# Uncharacterized protein (A0A287DTW2) in Hordeum vulgare

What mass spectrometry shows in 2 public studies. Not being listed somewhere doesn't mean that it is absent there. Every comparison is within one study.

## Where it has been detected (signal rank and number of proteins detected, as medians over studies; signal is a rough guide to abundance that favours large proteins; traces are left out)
root	rank 120 of 1900 (1 study)
shoot	rank 200 of 1800 (1 study)
root tip	rank 1800 of 3900 (1 study)

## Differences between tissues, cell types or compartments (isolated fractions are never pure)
Hordeum vulgare; shoot vs root, untreated: 1.6× lower (n=3)